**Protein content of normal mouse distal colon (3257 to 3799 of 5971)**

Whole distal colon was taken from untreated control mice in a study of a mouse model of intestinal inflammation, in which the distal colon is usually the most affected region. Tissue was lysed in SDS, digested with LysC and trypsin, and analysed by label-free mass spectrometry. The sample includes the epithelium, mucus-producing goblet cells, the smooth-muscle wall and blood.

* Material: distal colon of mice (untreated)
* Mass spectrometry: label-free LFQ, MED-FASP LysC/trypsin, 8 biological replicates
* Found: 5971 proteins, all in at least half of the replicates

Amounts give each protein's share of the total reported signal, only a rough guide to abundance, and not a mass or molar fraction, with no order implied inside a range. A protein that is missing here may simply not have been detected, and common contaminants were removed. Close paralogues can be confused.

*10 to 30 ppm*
Aaas (Aladin); Abcc1 (Multidrug resistance-associated protein 1); Abcg2 (Broad substrate specificity ATP-binding cassette transporter ABCG2); Ablim1 (Actin-binding LIM protein 1); Acbd5 (Acyl-CoA-binding domain-containing protein 5); Acp2 (Lysosomal acid phosphatase); Acp5 (Tartrate-resistant acid phosphatase type 5); Acsl4 (Long-chain-fatty-acid--CoA ligase 4); Actbl2 (Beta-actin-like protein 2); Adgre5 (Adhesion G protein-coupled receptor E5); Agap2 (Arf-GAP with GTPase, ANK repeat and PH domain-containing protein 2); Agap3 (Arf-GAP with GTPase, ANK repeat and PH domain-containing protein 3); Agfg1 (Arf-GAP domain and FG repeat-containing protein 1); Ago1 (Protein argonaute-1); Akr1b7 (Aldo-keto reductase family 1 member B7); Akt1 (RAC-alpha serine/threonine-protein kinase); Aldh3b2 (Aldehyde dehydrogenase family 3 member B2); Alg2 (Alpha-1,3/1,6-mannosyltransferase ALG2); Alg5 (Dolichyl-phosphate beta-glucosyltransferase); Alox5ap (Arachidonate 5-lipoxygenase-activating protein); Ampd2 (AMP deaminase 2); Ap1s1 (AP-1 complex subunit sigma-1A); Ap3s1 (AP-3 complex subunit sigma-1); Apoh (Beta-2-glycoprotein 1); Apol10a (Apolipoprotein L 10A); App (Amyloid-beta precursor protein); Arfgap1 (ADP-ribosylation factor GTPase-activating protein 1); Arfgap2 (ADP-ribosylation factor GTPase-activating protein 2).
Arl8a (ADP-ribosylation factor-like protein 8A); Armc6 (Armadillo repeat-containing protein 6); Armc8 (Armadillo repeat-containing protein 8); Arpc1a (Actin-related protein 2/3 complex subunit 1A); Atad2b (ATPase family, AAA domain containing 2B); Atp2c2 (Calcium-transporting ATPase type 2C member 2); Atp6ap2 (Renin receptor); Atp7a (Copper-transporting ATPase 1); Auh (Methylglutaconyl-CoA hydratase, mitochondrial); Avl9 (Late secretory pathway protein AVL9 homolog); Babam2 (BRISC and BRCA1-A complex member 2); Bag5 (BAG family molecular chaperone regulator 5); Baz2a (Bromodomain adjacent to zinc finger domain protein 2A); Bckdha (2-oxoisovalerate dehydrogenase subunit alpha, mitochondrial); Bcl2l13 (Bcl-2-like protein 13); Bin1 (Myc box-dependent-interacting protein 1); Bola2 (BolA-like protein 2); Bop1 (Ribosome biogenesis protein BOP1); Brd4 (Bromodomain-containing protein 4); Brix1 (Ribosome biogenesis protein BRX1 homolog); Btaf1 (B-TFIID TATA-box binding protein associated factor 1); C2cd2l (Phospholipid transfer protein C2CD2L); Ca13 (Carbonic anhydrase 13); Ca3 (Carbonic anhydrase 3); Cacna2d1 (Voltage-dependent calcium channel subunit alpha-2/delta-1); Calml4 (Calmodulin-like protein 4); Cc2d1a (Coiled-coil and C2 domain-containing protein 1A); Cc2d1b (Coiled-coil and C2 domain-containing protein 1B).
Ccdc90b (Coiled-coil domain-containing protein 90B, mitochondrial); Ccdc93 (Coiled-coil domain-containing protein 93); Ccnk (Cyclin-K); Cd177 (CD177 antigen); Cd99 (CD99 antigen); Cdc16 (Cell division cycle protein 16 homolog); Cdc73 (Parafibromin); Cdk1 (Cyclin-dependent kinase 1); Cdk13 (Cyclin-dependent kinase 13); Cdk6 (Cyclin-dependent kinase 6); Chchd1 (Small ribosomal subunit protein mS37); Chmp2b (Charged multivesicular body protein 2b); Chmp6 (Charged multivesicular body protein 6); Ciao2b (Cytosolic iron-sulfur assembly component 2B); Ciapin1 (Anamorsin); Cirbp (Cold-inducible RNA-binding protein); Clasp2 (CLIP-associating protein 2); Clcn3 (H(+)/Cl(-) exchange transporter 3); Clpx (ATP-dependent clpX-like chaperone, mitochondrial); Commd10 (COMM domain-containing protein 10); Commd2 (COMM domain-containing protein 2); Cpne2 (Copine-2); Cpped1 (Serine/threonine-protein phosphatase CPPED1); Cracdl (Capping protein inhibiting regulator of actin like); Creb1 (Cyclic AMP-responsive element-binding protein 1); Crnkl1 (Crooked neck-like protein 1); Crybg1 (Crystallin beta-gamma domain containing 1); Crybg2 (Crystallin beta-gamma domain containing 2).
Cryzl1 (Quinone oxidoreductase-like protein 1); Csnk2a2 (Casein kinase II subunit alpha'); Csrp2 (Cysteine and glycine-rich protein 2); Cstf3 (Cleavage stimulation factor subunit 3); Ctc1 (CST complex subunit CTC1); Ctcf (Transcriptional repressor CTCF); Ctdp1 (RNA polymerase II subunit A C-terminal domain phosphatase); Ctr9 (RNA polymerase-associated protein CTR9 homolog); Cul4b (Cullin-4B); Cux1 (Homeobox protein cut-like 1); Cybb (NADPH oxidase 2); Czib (CXXC motif containing zinc binding protein); D8Ertd738e (Leydig cell tumor 10 kDa protein homolog); Dab2 (Disabled homolog 2); Dcaf1 (DDB1- and CUL4-associated factor 1); Dcaf8 (DDB1- and CUL4-associated factor 8); Dcakd (Dephospho-CoA kinase domain-containing protein); Dctn6 (Dynactin subunit 6); Ddah2 (Putative hydrolase DDAH2); Ddx18 (ATP-dependent RNA helicase DDX18); Ddx3y (ATP-dependent RNA helicase DDX3Y); Dennd10 (DENN domain-containing protein 10); Diablo (Diablo IAP-binding mitochondrial protein); Dido1 (Death-inducer obliterator 1); Dip2b (Disco-interacting protein 2 homolog B); Dis3l2 (DIS3-like exonuclease 2); Dnajc2 (DnaJ homolog subfamily C member 2); Dnajc9 (DnaJ homolog subfamily C member 9).
Dpp4 (Dipeptidyl peptidase 4); Dpt (Dermatopontin); Dpyd (Dihydropyrimidine dehydrogenase [NADP(+)]); Dysf (Dysferlin); Ears2 (Nondiscriminating glutamyl-tRNA synthetase EARS2, mitochondrial); Echdc2 (Enoyl-CoA hydratase domain-containing protein 2, mitochondrial); Ecm1 (Extracellular matrix protein 1); Edem3 (ER degradation-enhancing alpha-mannosidase-like protein 3); Eef2k (Eukaryotic elongation factor 2 kinase); Efemp1 (EGF-containing fibulin-like extracellular matrix protein 1); Efr3a (Protein EFR3 homolog A); Ehbp1l1 (EH domain-binding protein 1-like protein 1); Eif2ak2 (Interferon-induced, double-stranded RNA-activated protein kinase); Eif2b3 (Translation initiation factor eIF2B subunit gamma); Eif4e2 (Eukaryotic translation initiation factor 4E type 2); Eif4g3 (Eukaryotic translation initiation factor 4 gamma 3); Elf3 (ETS-related transcription factor Elf-3); Emc10 (ER membrane protein complex subunit 10); Emc2 (ER membrane protein complex subunit 2); Emc3 (ER membrane protein complex subunit 3); Emc6 (ER membrane protein complex subunit 6); Emc7 (Endoplasmic reticulum membrane protein complex subunit 7); Eml3 (Echinoderm microtubule-associated protein-like 3); Ep300 (Histone acetyltransferase p300); Ephb4 (Ephrin type-B receptor 4); Epn1 (Epsin-1); Ercc2 (General transcription and DNA repair factor IIH helicase subunit XPD); Ergic2 (Endoplasmic reticulum-Golgi intermediate compartment protein 2).
Exoc1 (Exocyst complex component 1); Exoc7 (Exocyst complex component 7); Exosc2 (Exosome complex component RRP4); Exosc5 (Exosome complex component RRP46); F8a1 (40-kDa huntingtin-associated protein); Fah (Fumarylacetoacetase); Fam177a1 (Protein FAM177A1); Fam3a (Protein FAM3A); Far1 (Fatty acyl-CoA reductase 1); Fbln2 (Fibulin-2); Fbxo22 (F-box only protein 22); Fgd4 (FYVE, RhoGEF and PH domain-containing protein 4); Fhip1b (FHF complex subunit HOOK-interacting protein 1B); Fkbp10 (Peptidyl-prolyl cis-trans isomerase FKBP10); Fkbp9 (Peptidyl-prolyl cis-trans isomerase FKBP9); Flot2 (Flotillin-2); Focad (Focadhesin); Foxk1 (Forkhead box protein K1); Frg1 (Protein FRG1); Frmd8 (FERM domain-containing protein 8); Fuca2 (Plasma alpha-L-fucosidase); G6pc3 (Glucose-6-phosphatase 3); Galnt2 (Polypeptide N-acetylgalactosaminyltransferase 2); Gar1 (H/ACA ribonucleoprotein complex subunit 1); Gatm (Glycine amidinotransferase, mitochondrial); Gcg (Pro-glucagon); Gdpgp1 (GDP-D-glucose phosphorylase 1); Gemin5 (Gem-associated protein 5).
Gfer (FAD-linked sulfhydryl oxidase ALR); Ggt6 (Glutathione hydrolase 6); Ghitm (Growth hormone-inducible transmembrane protein); Gid8 (Glucose-induced degradation protein 8 homolog); Gla (Alpha-galactosidase A); Gm2a (Ganglioside GM2 activator); Gmpr (GMP reductase 1); Golt1b (Vesicle transport protein GOT1B); Gorasp1 (Golgi reassembly-stacking protein 1); Gosr2 (Golgi SNAP receptor complex member 2); Gpc4 (Glypican-4); Gpr108 (Protein GPR108); Grk2 (Beta-adrenergic receptor kinase 1); Grwd1 (Glutamate-rich WD repeat-containing protein 1); Gsk3a (Glycogen synthase kinase-3 alpha); Gtf2a2 (Transcription initiation factor IIA subunit 2); Gtf2f2 (General transcription factor IIF subunit 2); Gtf3c2 (General transcription factor 3C polypeptide 2); Guca2a (Guanylin); Gucy1a1 (Guanylate cyclase soluble subunit alpha-1); Gucy2c (Guanylyl cyclase C); Gys1 (Glycogen [starch] synthase, muscle); Hacd2 (Very-long-chain (3R)-3-hydroxyacyl-CoA dehydratase 2); Hat1 (Histone acetyltransferase type B catalytic subunit); Hbs1l (HBS1-like protein); Hcls1 (Hematopoietic lineage cell-specific protein); Hdgfl2 (Hepatoma-derived growth factor-related protein 2); Heatr3 (HEAT repeat-containing protein 3).
Heatr5a (HEAT repeat-containing protein 5A); Hgh1 (Protein HGH1 homolog); Hoxb13 (Homeobox protein Hox-B13); Hpgd (15-hydroxyprostaglandin dehydrogenase [NAD(+)]); Hrg (Histidine-rich glycoprotein); Hsdl1 (Inactive hydroxysteroid dehydrogenase-like protein 1); Hspa12a (Heat shock 70 kDa protein 12A); Hspa12b (Heat shock 70 kDa protein 12B); Hspa2 (Heat shock-related 70 kDa protein 2); Htatip2 (Protein HTATIP2); Htatsf1 (17S U2 SnRNP complex component HTATSF1); Ier3ip1 (Immediate early response 3-interacting protein 1); Ifi211 (Interferon-activable protein 211); Ighv1-81 (Immunoglobulin heavy variable 1-81); Ilkap (Integrin-linked kinase-associated serine/threonine phosphatase 2C); Inf2 (Inverted formin-2); Inpp5j (Phosphatidylinositol 4,5-bisphosphate 5-phosphatase A); Ints6 (Integrator complex subunit 6); Itch (E3 ubiquitin-protein ligase Itchy); Itgb6 (Integrin beta-6); Itih3 (Inter-alpha-trypsin inhibitor heavy chain H3); Jagn1 (Protein jagunal homolog 1); Kdelr1/Kdelr2 (ER lumen protein-retaining receptor 1); Kdm2a (Lysine-specific demethylase 2A); Kif21a (Kinesin-like protein KIF21A); Kpna1 (Importin subunit alpha-5); Kyat1 (Kynurenine--oxoglutarate transaminase 1); L2hgdh (L-2-hydroxyglutarate dehydrogenase, mitochondrial).
Lamb3 (Laminin subunit beta-3); Lamtor1 (Ragulator complex protein LAMTOR1); Lancl1 (Glutathione S-transferase LANCL1); Larp4 (La-related protein 4); Larp7 (La-related protein 7); Las1l (Ribosomal biogenesis protein LAS1L); Lcmt1 (Leucine carboxyl methyltransferase 1); Leng9 (Leukocyte receptor cluster member 9); Lgals9 (Galectin-9); Lias (Lipoyl synthase, mitochondrial); Limk2 (LIM domain kinase 2); Lipa (Lysosomal acid lipase/cholesteryl ester hydrolase); Lipe (Hormone-sensitive lipase); Lonp2 (Lon protease homolog 2, peroxisomal); Lratd2 (LRAT domain containing 1); Lrg1 (Leucine-rich HEV glycoprotein); Lsm3 (U6 snRNA-associated Sm-like protein LSm3); Lsm4 (U6 snRNA-associated Sm-like protein LSm4); Lsm7 (U6 snRNA-associated Sm-like protein LSm7); Lyplal1 (Lysophospholipase-like protein 1); Mad2l1 (Mitotic spindle assembly checkpoint protein MAD2A); Map2k4 (Dual specificity mitogen-activated protein kinase kinase 4); Map2k6 (Dual specificity mitogen-activated protein kinase kinase 6); Mcmbp (Mini-chromosome maintenance complex-binding protein); Mdn1 (Midasin); Me1 (NADP-dependent malic enzyme); Med16 (Mediator of RNA polymerase II transcription subunit 16); Mfap1b/Mfap1a (Microfibrillar-associated protein 1B).
Mfn2 (Mitofusin-2); Mfsd6 (Major facilitator superfamily domain-containing protein 6); Mgat5 (Alpha-1,6-mannosylglycoprotein 6-beta-N-acetylglucosaminyltransferase A); Mink1 (Misshapen-like kinase 1); Minpp1 (Multiple inositol polyphosphate phosphatase 1); Mmab (Corrinoid adenosyltransferase MMAB); Mmgt1 (ER membrane protein complex subunit 5); Mob2 (MOB kinase activator 2); Mocs1 (Molybdenum cofactor biosynthesis protein 1); Mprip (Myosin phosphatase Rho-interacting protein); Mroh1 (Maestro heat-like repeat-containing protein family member 1); Mrpl14 (Large ribosomal subunit protein uL14m); Mrpl16 (Large ribosomal subunit protein uL16m); Mrpl21 (Large ribosomal subunit protein bL21m); Mrpl24 (Large ribosomal subunit protein uL24m); Mrpl28 (Large ribosomal subunit protein bL28m); Mrpl40 (Large ribosomal subunit protein mL40); Mrpl41 (Large ribosomal subunit protein mL41); Mrpl46 (Large ribosomal subunit protein mL46); Mrpl47 (Large ribosomal subunit protein uL29m); Mrpl49 (Large ribosomal subunit protein mL49); Mrpl50 (Large ribosomal subunit protein mL50); Mrpl55 (Large ribosomal subunit protein mL55); Mrpl58 (Large ribosomal subunit protein mL62); Mrps10 (Small ribosomal subunit protein uS10m); Mrps15 (Small ribosomal subunit protein uS15m); Mrps17 (Small ribosomal subunit protein uS17m); Mrps21 (Small ribosomal subunit protein bS21m).
Mrrf (Ribosome-recycling factor, mitochondrial); Mrs2 (Magnesium transporter MRS2 homolog, mitochondrial); Mrtfb (Myocardin-related transcription factor B); Msmo1 (Methylsterol monooxygenase 1); Mst1r (Macrophage-stimulating protein receptor); Mta3 (Metastasis-associated protein MTA3); Mtmr9 (Myotubularin-related protein 9); Mtnd4 (NADH-ubiquinone oxidoreductase chain 4); Mtus1 (Microtubule-associated tumor suppressor 1 homolog); Muc4 (Mucin-4); Mvk (Mevalonate kinase); Mycbp (c-Myc-binding protein); Myd88 (Myeloid differentiation primary response protein MyD88); Myef2 (Myelin expression factor 2); Myo9b (Unconventional myosin-IXb); Mzb1 (Marginal zone B- and B1-cell-specific protein); Naa30 (N-alpha-acetyltransferase 30); Naaa (N-acylethanolamine-hydrolyzing acid amidase); Nadsyn1 (Glutamine-dependent NAD(+) synthetase); Nat2 (Arylamine N-acetyltransferase 2); Nbeal1 (Neurobeachin like 1); Ncald (Neurocalcin-delta); Ncapg (Non-SMC condensin I complex, subunit G); Ncbp2 (Nuclear cap-binding protein subunit 2); Ncbp2as2 (Ncbp2 antisense 2 (head to head)); Ndufaf1 (Complex I intermediate-associated protein 30, mitochondrial); Ndufaf7 (Protein arginine methyltransferase NDUFAF7, mitochondrial); Nelfa (Negative elongation factor A).
Nemf (Ribosome quality control complex subunit NEMF); Nfu1 (NFU1 iron-sulfur cluster scaffold homolog, mitochondrial); Ngef (Ephexin-1); Nipbl (Nipped-B-like protein); Nop2 (28S rRNA (cytosine-C(5))-methyltransferase); Nop9 (Nucleolar protein 9); Noxa1 (NADPH oxidase activator 1); Nt5c3b (7-methylguanosine phosphate-specific 5'-nucleotidase); Ntpcr (Cancer-related nucleoside-triphosphatase homolog); Nudt4 (Diphosphoinositol polyphosphate phosphohydrolase 2); Numb (Protein numb homolog); Nup54 (Nuclear pore complex protein Nup54); Nup58 (Nucleoporin p58/p45); Nup62 (Nuclear pore glycoprotein p62); Nup88 (Nuclear pore complex protein Nup88); Nvl (Nuclear valosin-containing protein-like); Oasl1 (2'-5'-oligoadenylate synthase-like protein 1); Ogfr (Opioid growth factor receptor); Pals2 (Protein PALS2); Papln (Papilin); Pawr (PRKC apoptosis WT1 regulator protein); Pbxip1 (Pre-B-cell leukemia transcription factor-interacting protein 1); Pde12 (2',5'-phosphodiesterase 12); Pdf (Peptide deformylase, mitochondrial); Pdp1 ([Pyruvate dehydrogenase [acetyl-transferring]]-phosphatase 1, mitochondrial); Pdzd11 (PDZ domain-containing protein 11); Pea15 (Astrocytic phosphoprotein PEA-15); Pex11b (Peroxisomal membrane protein 11B).
Pex5 (Peroxisomal targeting signal 1 receptor); Pex6 (Peroxisomal ATPase PEX6); Pfdn2 (Prefoldin subunit 2); Pfdn4 (Prefoldin subunit 4); Pfdn5 (Prefoldin subunit 5); Pfdn6 (Prefoldin subunit 6); Pfkfb2 (6-phosphofructo-2-kinase/fructose-2,6-bisphosphatase 2); Pglyrp1 (Peptidoglycan recognition protein 1); Pgs1 (CDP-diacylglycerol--glycerol-3-phosphate 3-phosphatidyltransferase, mitochondrial); Phldb1 (Pleckstrin homology-like domain family B member 1); Phpt1 (14 kDa phosphohistidine phosphatase); Pigk (GPI-anchor transamidase); Pigo (GPI ethanolamine phosphate transferase 3, catalytic subunit); Pigu (GPI-anchor transamidase component PIGU); Pin1 (Peptidyl-prolyl cis-trans isomerase NIMA-interacting 1); Pla2g4c (Cytosolic phospholipase A2 gamma); Plcg2 (1-phosphatidylinositol 4,5-bisphosphate phosphodiesterase gamma-2); Plcl2 (Inactive phospholipase C-like protein 2); Pld3 (5'-3' exonuclease PLD3); Plpp2 (Phospholipid phosphatase 2); Pnp2 (Purine nucleoside phosphorylase); Podxl (Podocalyxin); Pofut2 (GDP-fucose protein O-fucosyltransferase 2); Poglut3 (Protein O-glucosyltransferase 3); Pold2 (DNA polymerase delta subunit 2); Polr2c (DNA-directed RNA polymerase II subunit RPB3); Polr2e (DNA-directed RNA polymerases I, II, and III subunit RPABC1); Ppfia1 (Ppfia1 protein).
Ppih (Peptidyl-prolyl cis-trans isomerase H); Ppp1r10 (Serine/threonine-protein phosphatase 1 regulatory subunit 10); Ppp1r8 (Nuclear inhibitor of protein phosphatase 1); Ppp3r1 (Calcineurin subunit B type 1); Ppp4r2 (Serine/threonine-protein phosphatase 4 regulatory subunit 2); Prkaca (cAMP-dependent protein kinase catalytic subunit alpha); Prkra (Interferon-inducible double-stranded RNA-dependent protein kinase activator A); Prp4k (Serine/threonine-protein kinase PRP4 homolog); Prpf38a (Pre-mRNA-splicing factor 38A); Prr15l (Proline-rich protein 15-like protein); Psen1 (Presenilin-1); Psmd9 (26S proteasome non-ATPase regulatory subunit 9); Psme3ip1 (PSME3-interacting protein); Psmg1 (Proteasome assembly chaperone 1); Psph (Phosphoserine phosphatase); Ptpn9 (Tyrosine-protein phosphatase non-receptor type 9); Pum1 (Pumilio homolog 1); Pygm (Glycogen phosphorylase, muscle form); Qpctl (Glutaminyl-peptide cyclotransferase-like protein); Qtrt1 (Queuine tRNA-ribosyltransferase catalytic subunit 1); Rab27a (Ras-related protein Rab-27A); Rab3gap1 (Rab3 GTPase-activating protein catalytic subunit); Rab9a (Ras-related protein Rab-9A); Rabep1 (Rab GTPase-binding effector protein 1); Rabgap1l (Rab GTPase-activating protein 1-like); Rabif (Guanine nucleotide exchange factor MSS4); Rae1 (mRNA export factor); Rala (Ras-related protein Ral-A).
Rap1a (Ras-related protein Rap-1A); Rap1gap2 (Rap1 GTPase-activating protein 2); Rap2c (Ras-related protein Rap-2c); Rbmx (RNA-binding motif protein, X chromosome); Rbx1 (E3 ubiquitin-protein ligase RBX1); Rdh7 (Retinol dehydrogenase 7); Reep6 (Receptor expression-enhancing protein 6); Rfc2 (Replication factor C subunit 2); Rfc4 (Replication factor C subunit 4); Rfx1 (MHC class II regulatory factor RFX1); Rheb (GTP-binding protein Rheb); Ric8a (Chaperone Ric-8A); Riox1 (Ribosomal oxygenase 1); Riox2 (Ribosomal oxygenase 2); Ripk1 (Receptor-interacting serine/threonine-protein kinase 1); Rmc1 (Regulator of MON1-CCZ1 complex); Rmdn1 (Regulator of microtubule dynamics protein 1); Rnaset2b/Rnaset2a (Ribonuclease T2-B); Rnf114 (E3 ubiquitin-protein ligase RNF114); Rnf20 (E3 ubiquitin-protein ligase BRE1A); Rnf40 (E3 ubiquitin-protein ligase BRE1B); Rnps1 (RNA-binding protein with serine-rich domain 1); Rpa2 (Replication protein A 32 kDa subunit); Rpp30 (Ribonuclease P protein subunit p30); Rps6ka4 (Ribosomal protein S6 kinase alpha-4); Rptor (Regulatory-associated protein of mTOR); Rragc (Ras-related GTP-binding protein C); Rras2 (Ras-related protein R-Ras2).
Rufy1 (RUN and FYVE domain-containing protein 1); Sardh (Sarcosine dehydrogenase, mitochondrial); Sars2 (Serine--tRNA ligase, mitochondrial); Sbno1 (Protein strawberry notch homolog 1); Scaf4 (SR-related and CTD-associated factor 4); Scamp3 (Secretory carrier-associated membrane protein 3); Scd2 (Stearoyl-CoA desaturase 2); Scg2 (Secretogranin-2); Scgn (Secretagogin); Sec62 (Translocation protein SEC62); Seh1l (Nucleoporin SEH1); Sel1l3 (Protein sel-1 homolog 3); Selenot (Thioredoxin reductase-like selenoprotein T); Sft2d2 (Vesicle transport protein SFT2B); Sfxn5 (Sideroflexin-5); Sgcd (Delta-sarcoglycan); Sh2b1 (SH2B adapter protein 1); Sh2d4a (SH2 domain-containing protein 4A); Sh3bp1 (SH3 domain-binding protein 1); Sh3glb2 (Endophilin-B2); Shoc2 (Leucine-rich repeat protein SHOC-2); Sil1 (Nucleotide exchange factor SIL1); Slain2 (SLAIN motif-containing protein 2); Slc29a1 (Equilibrative nucleoside transporter 1); Slc30a5 (Proton-coupled zinc antiporter SLC30A5); Slc33a1 (Acetyl-coenzyme A transporter 1); Slc39a11 (Zinc transporter ZIP11); Slc39a4 (Zinc transporter ZIP4).
Slc4a1 (Band 3 anion transport protein); Slc4a2 (Anion exchange protein 2); Slc5a8 (Sodium-coupled monocarboxylate transporter 1); Smarcb1 (SWI/SNF-related matrix-associated actin-dependent regulator of chromatin subfamily B member 1); Smarcc1 (SWI/SNF complex subunit SMARCC1); Smc4 (Structural maintenance of chromosomes protein 4); Smg1 (Serine/threonine-protein kinase SMG1); Smyd5 (Protein-lysine N-trimethyltransferase SMYD5); Snap23 (Synaptosomal-associated protein 23); Snap47 (Synaptosomal-associated protein 47); Snf8 (Vacuolar-sorting protein SNF8); Snx7 (Sorting nexin-7); Specc1 (Cytospin-B); Spen (Msx2-interacting protein); Srp19 (Signal recognition particle 19 kDa protein); Srsf4 (Serine/arginine-rich splicing factor 4); Stab1 (Stabilin-1); Stam2 (Signal transducing adapter molecule 2); Stard4 (StAR-related lipid transfer protein 4); Stk25 (Serine/threonine-protein kinase 25); Stk3 (Serine/threonine-protein kinase 3); Stk38l (Serine/threonine-protein kinase 38-like); Strn4 (Striatin-4); Stub1 (E3 ubiquitin-protein ligase CHIP); Stx16 (Syntaxin-16); Sycn (Syncollin); Taco1 (Translational activator of cytochrome c oxidase 1); Tapbpl (Tapasin-related protein).
Tax1bp1 (Tax1-binding protein 1 homolog); Tbc1d10b (TBC1 domain family member 10B); Tbl3 (Transducin beta-like protein 3); Tcf25 (Ribosome quality control complex subunit TCF25); Tex264 (Testis-expressed protein 264 homolog); Tfip11 (Tuftelin-interacting protein 11); Thap12 (52 kDa repressor of the inhibitor of the protein kinase); Thoc6 (THO complex subunit 6 homolog); Timm8a1 (Mitochondrial import inner membrane translocase subunit Tim8 A); Tle3 (Transducin-like enhancer protein 3); Tm7sf2 (Delta(14)-sterol reductase TM7SF2); Tmem19 (Transmembrane protein 19); Tmem201 (Transmembrane protein 201); Tmem63a (Mechanosensitive cation channel TMEM63A); Tmprss4 (Transmembrane protease serine 4); Tmub1 (Transmembrane and ubiquitin-like domain-containing protein 1); Tnpo2 (Transportin-2); Top2a (DNA topoisomerase 2-alpha); Top3b (DNA topoisomerase 3-beta-1); Tor1b (Torsin-1B); Tp53rkb (EKC/KEOPS complex subunit Tp53rkb); Tpk1 (Thiamine pyrophosphokinase 1); Trappc9 (Trafficking protein particle complex subunit 9); Trim14 (Tripartite motif-containing protein 14); Trim65 (E3 ubiquitin-protein ligase TRIM65); Triobp (TRIO and F-actin binding protein); Trmt6 (tRNA (adenine(58)-N(1))-methyltransferase non-catalytic subunit TRM6); Trrap (Transformation/transcription domain-associated protein).
Tsen34 (tRNA-splicing endonuclease subunit Sen34); Tsr1 (Pre-rRNA-processing protein TSR1 homolog); Ttc39b (Tetratricopeptide repeat protein 39B); Tuba1c (Tubulin alpha-1C chain); Tut7 (Terminal uridylyltransferase 7); Txlna (Alpha-taxilin); Txnrd2 (Thioredoxin reductase 2, mitochondrial); Ubac2 (Ubiquitin-associated domain-containing protein 2); Ube2j1 (Ubiquitin-conjugating enzyme E2 J1); Ube2r2 (Ubiquitin-conjugating enzyme E2 R2); Ube2z (Ubiquitin-conjugating enzyme E2 Z); Ubfd1 (Ubiquitin domain-containing protein UBFD1); Ubl5 (Ubiquitin-like protein 5); Uchl1 (Ubiquitin carboxyl-terminal hydrolase isozyme L1); Uckl1 (Uridine-cytidine kinase-like 1); Vamp7 (Vesicle-associated membrane protein 7); Vamp8 (Vesicle-associated membrane protein 8); Vcpip1 (Deubiquitinating protein VCPIP1); Virma (Protein virilizer homolog); Vma21 (Vacuolar ATPase assembly integral membrane protein Vma21); Vmp1 (Vacuole membrane protein 1); Vps13d (Vacuolar protein sorting 13D); Vwa1 (von Willebrand factor A domain-containing protein 1); Vwf (von Willebrand factor); Wapl (Wings apart-like protein homolog); Washc1 (WASH complex subunit 1); Washc2 (WASH complex subunit 2); Wdr18 (WD repeat-containing protein 18).
Wdr43 (WD repeat-containing protein 43); Wdr48 (WD repeat-containing protein 48); Wrnip1 (ATPase WRNIP1); Yipf6 (Protein YIPF6); Yrdc (Threonylcarbamoyl-AMP synthase); Ythdc2 (3'-5' RNA helicase YTHDC2); Zc3h11a (Zinc finger CCCH domain-containing protein 11A); Zc3hc1 (Zinc finger C3HC-type protein 1); Zcchc8 (Zinc finger CCHC domain-containing protein 8); Zmiz1 (Zinc finger MIZ domain-containing protein 1); Znf219 (Zinc finger protein 219).